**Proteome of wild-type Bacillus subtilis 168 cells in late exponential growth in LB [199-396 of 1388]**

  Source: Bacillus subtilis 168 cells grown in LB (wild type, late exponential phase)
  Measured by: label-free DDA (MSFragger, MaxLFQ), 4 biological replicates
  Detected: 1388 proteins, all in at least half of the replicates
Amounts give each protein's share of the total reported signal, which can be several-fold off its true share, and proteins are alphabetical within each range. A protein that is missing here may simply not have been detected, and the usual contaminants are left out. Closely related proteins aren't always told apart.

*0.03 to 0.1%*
gene,name
accA,Acetyl-coenzyme A carboxylase carboxyl transferase subunit alpha
accD,Acetyl-coenzyme A carboxylase carboxyl transferase subunit beta
acpA,Acyl carrier protein
ahpC,Alkyl hydroperoxide reductase C
ansA,L-asparaginase 1
apt,Adenine phosphoribosyltransferase
argS,Arginine--tRNA ligase
asnB,Asparagine synthetase [glutamine-hydrolyzing] 1
aspS,Aspartate--tRNA(Asp/Asn) ligase
atpG,ATP synthase gamma chain
bdbA,SPbeta prophage-derived disulfide bond formation protein A
bfmBAA,2-oxoisovalerate dehydrogenase subunit alpha
ccpA,Catabolite control protein A
cheB,Protein-glutamate methylesterase/protein-glutamine glutaminase
cheY,Chemotaxis protein CheY
cinA,Putative competence-damage inducible protein
clpC,Negative regulator of genetic competence ClpC/MecB
cmk,Cytidylate kinase
dapA,4-hydroxy-tetrahydrodipicolinate synthase
dapB,4-hydroxy-tetrahydrodipicolinate reductase
ddl,D-alanine--D-alanine ligase
defB,Peptide deformylase 2
degU,Transcriptional regulatory protein DegU
dhbC,Isochorismate synthase DhbC
dnaJ,Chaperone protein DnaJ
engB,Probable GTP-binding protein EngB
fabF,3-oxoacyl-[acyl-carrier-protein] synthase 2
fabG,3-oxoacyl-[acyl-carrier-protein] reductase FabG
fabHA,Beta-ketoacyl-[acyl-carrier-protein] synthase III 1
fabL,Enoyl-[acyl-carrier-protein] reductase [NADPH] FabL
folD,Bifunctional protein FolD
ftsH,ATP-dependent zinc metalloprotease FtsH
galE,UDP-glucose 4-epimerase
gatA,Glutamyl-tRNA(Gln) amidotransferase subunit A
gatB,Aspartyl/glutamyl-tRNA(Asn/Gln) amidotransferase subunit B
glmM,Phosphoglucosamine mutase
glmS,Glutamine--fructose-6-phosphate aminotransferase [isomerizing]
glpK,Glycerol kinase
glyS,Glycine--tRNA ligase beta subunit
gsaB,"Glutamate-1-semialdehyde 2,1-aminomutase 2"
gsiB,Glucose starvation-inducible protein B
hemE,Uroporphyrinogen decarboxylase
hisS,Histidine--tRNA ligase
hmoA,Heme-degrading monooxygenase HmoA
hom,Homoserine dehydrogenase
hprT,Hypoxanthine-guanine phosphoribosyltransferase
htpX,Protease HtpX homolog
ileS,Isoleucine--tRNA ligase
iolS,Aldo-keto reductase IolS
ispG,4-hydroxy-3-methylbut-2-en-1-yl diphosphate synthase (flavodoxin)
katA,Vegetative catalase
leuS,Leucine--tRNA ligase
lipA,Lipoyl synthase
lutA,Lactate utilization protein A
luxS,S-ribosylhomocysteine lyase
lysS,Lysine--tRNA ligase
lytE,Probable peptidoglycan endopeptidase LytE
lytF,Peptidoglycan endopeptidase LytF
manA,Mannose-6-phosphate isomerase ManA
manP,PTS system mannose-specific EIIBCA component
map,Methionine aminopeptidase 1
metG,Methionine--tRNA ligase
mgsR,Regulatory protein MgsR
misCA,Membrane protein insertase MisCA
mntR,HTH-type transcriptional regulator MntR
moeA,Molybdopterin molybdenumtransferase
mtnA,Methylthioribose-1-phosphate isomerase
mtnN,5'-methylthioadenosine/S-adenosylhomocysteine nucleosidase
mtrB,Transcription attenuation protein MtrB
murB,UDP-N-acetylenolpyruvoylglucosamine reductase
murC,UDP-N-acetylmuramate--L-alanine ligase
murF,UDP-N-acetylmuramoyl-tripeptide--D-alanyl-D-alanine ligase
nusA,Transcription termination/antitermination protein NusA
panB,3-methyl-2-oxobutanoate hydroxymethyltransferase
panC,Pantothenate synthetase
pckA,Phosphoenolpyruvate carboxykinase (ATP)
pdp,Pyrimidine-nucleoside phosphorylase
pdxK,Pyridoxine kinase
pepF,Oligopeptidase PepF
pgcA,Phosphoglucomutase
pheS,Phenylalanine--tRNA ligase alpha subunit
pheT,Phenylalanine--tRNA ligase beta subunit
pncB,Nicotinate phosphoribosyltransferase
ppaC,Manganese-dependent inorganic pyrophosphatase
ppiB,Peptidyl-prolyl cis-trans isomerase B
proS,Proline--tRNA ligase
ptsG,PTS system glucose-specific EIICBA component
punA,Purine nucleoside phosphorylase 1
pyc,Pyruvate carboxylase
pyrB,Aspartate carbamoyltransferase catalytic subunit
pyrD,"Dihydroorotate dehydrogenase B (NAD(+)), catalytic subunit"
pyrF,Orotidine 5'-phosphate decarboxylase
pyrK,"Dihydroorotate dehydrogenase B (NAD(+)), electron transfer subunit"
qoxA,Quinol oxidase subunit 2
rbfA,Ribosome-binding factor A
rbsA,Ribose import ATP-binding protein RbsA
recA,Protein RecA
ribH,"6,7-dimethyl-8-ribityllumazine synthase"
ridA,2-iminobutanoate/2-iminopropanoate deaminase
rimP,Ribosome maturation factor RimP
rnc,Ribonuclease 3
rnjA,Ribonuclease J1
rnjB,Ribonuclease J2
rocA,1-pyrroline-5-carboxylate dehydrogenase
rocD,Ornithine aminotransferase
rocF,Arginase
rpoE,DNA-directed RNA polymerase subunit delta
rqcP,RQC P-site tRNA stabilizing factor
rsbV,Anti-sigma-B factor antagonist
salA,Iron-sulfur cluster carrier protein
secA,Protein translocase subunit SecA
serA,D-3-phosphoglycerate dehydrogenase
serS,Serine--tRNA ligase
sigA,RNA polymerase sigma factor SigA
spoVG,Putative septation protein SpoVG
spoVS,Stage V sporulation protein S
srfAA,Surfactin synthase subunit 1
srfAC,Surfactin synthase subunit 3
sufS,Cysteine desulfurase SufS
sunI,Sublancin immunity protein SunI
tagD,Glycerol-3-phosphate cytidylyltransferase
tagU,Polyisoprenyl-teichoic acid--peptidoglycan teichoic acid transferase TagU
tcyA,L-cystine-binding protein TcyA
thrC,Threonine synthase
thrS,Threonine--tRNA ligase 1
tig,Trigger factor
tpx,Thiol peroxidase
treP,PTS system trehalose-specific EIIBC component
trmFO,Methylenetetrahydrofolate--tRNA-(uracil-5-)-methyltransferase TrmFO
trxB,Thioredoxin reductase
tyrS1,Tyrosine--tRNA ligase 1
valS,Valine--tRNA ligase
yaaK,Nucleoid-associated protein YaaK
yccF,Uncharacterized protein YccF
yceC,Stress response protein SCP2
yceD,General stress protein 16U
ychF,Ribosome-binding ATPase YchF
yddK,Uncharacterized protein YddK
ydjF,Phage shock protein A homolog
yeeI,Probable transcriptional regulatory protein YeeI
yfhC,Putative NAD(P)H nitroreductase YfhC
yfkO,Putative NAD(P)H nitroreductase YfkO
yfmC,Fe(3+)-citrate-binding protein YfmC
ygaF,Peroxiredoxin Bcp
yhaH,Uncharacterized membrane protein YhaH
yhaM,3'-5' exoribonuclease YhaM
ykpA,Uncharacterized ABC transporter ATP-binding protein YkpA
ykvS,Uncharacterized protein YkvS
ykwC,Uncharacterized oxidoreductase YkwC
ylxF,FlaA locus 22.9 kDa protein
ylxR,Uncharacterized protein YlxR
ynzC,UPF0291 protein YnzC
yodJ,Putative carboxypeptidase YodJ
yoeB,Uncharacterized protein YoeB
yoxD,Uncharacterized oxidoreductase YoxD
ypbS,Uncharacterized protein YpbS
yqaP,Uncharacterized protein YqaP
yqeI,Probable RNA-binding protein YqeI
yqhL,Uncharacterized protein YqhL
yqiT,Leucine dehydrogenase
yqjE,Uncharacterized protein YqjE
yqzC,Uncharacterized protein YqzC
ysdC,Putative aminopeptidase YsdC
ytiB,Putative carbonic anhydrase YtiB
ytoQ,Uncharacterized protein YtoQ
ytsJ,Bifunctional malic/malolactic enzyme
ytxH,Uncharacterized protein YtxH
yuaE,Uncharacterized protein YuaE
yueH,Uncharacterized protein YueH
yusI,Uncharacterized protein YusI
yutJ,NADH dehydrogenase-like protein YutJ
yvcT,Probable 2-ketogluconate reductase
yvfG,Uncharacterized protein YvfG
yvlB,Uncharacterized protein YvlB
ywhB,2-hydroxymuconate tautomerase
ywhD,Uncharacterized protein YwhD
ywlF,Putative sugar phosphate isomerase YwlF
ywzC,UPF0741 protein YwzC
yxeB,Iron(3+)-hydroxamate-binding protein YxeB
zwf,Glucose-6-phosphate 1-dehydrogenase

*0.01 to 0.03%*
gene,protein_name
accC1,Biotin carboxylase 1
adk,Adenylate kinase
alaS,Alanine--tRNA ligase
ctc,General stress protein Ctc
flgG,Flagellar basal-body rod protein FlgG
gntZ,"6-phosphogluconate dehydrogenase, NAD(+)-dependent, decarboxylating"
htpG,Chaperone protein HtpG
nrdF,Ribonucleoside-diphosphate reductase subunit beta
prfA,Peptide chain release factor 1
prfB,Peptide chain release factor 2
rbsD,D-ribose pyranase
suhB,Inositol-1-monophosphatase
yhfQ,Putative ABC transporter substrate-binding lipoprotein YhfQ
yitK,Nucleotide-binding protein BSU11020
yraA,Putative cysteine protease YraA
ytkL,UPF0173 metal-dependent hydrolase YtkL
yugG,Uncharacterized HTH-type transcriptional regulator YugG
ywsB,Cell wall-binding protein YwsB